5-Methoxytryptophol

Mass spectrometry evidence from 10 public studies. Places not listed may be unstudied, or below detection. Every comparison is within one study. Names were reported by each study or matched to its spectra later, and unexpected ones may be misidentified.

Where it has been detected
head (Drosophila melanogaster): 1 study
fibroblasts (Homo sapiens): 1 study
blood serum (Homo sapiens): 1 study
blood plasma (Homo sapiens): 1 study
liver (Macaca fascicularis): 1 study
blood serum (Macaca fascicularis): 1 study
hepatic portal vein serum (Macaca fascicularis): 1 study
hypothalamus (Mus musculus): 1 study
nucleus accumbens (Mus musculus): 1 study
blood plasma (Mus musculus): 1 study
bone marrow-derived macrophages (Mus musculus): 1 study
blood serum (Mus musculus): 1 study
cerebral cortex (Rattus norvegicus): 1 study

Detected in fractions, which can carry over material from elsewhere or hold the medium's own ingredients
cultured cells, culture medium (Veillonella parvula): 1 study

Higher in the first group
LPS priming and ATP stimulation vs untreated — bone marrow-derived macrophages from mice, cultured with L929-conditioned medium — 1.9× (n=4)
5 days low serum vs standard culture, control fibroblasts — cultured human fibroblasts from patients — 1.7× (n=7)

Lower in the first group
post-stroke depression model vs sham operation — brain cortex of rats — 2.1× (n=6)
glial Ak1 knockdown vs control — heads of adult Drosophila melanogaster — 2.4× (n=3)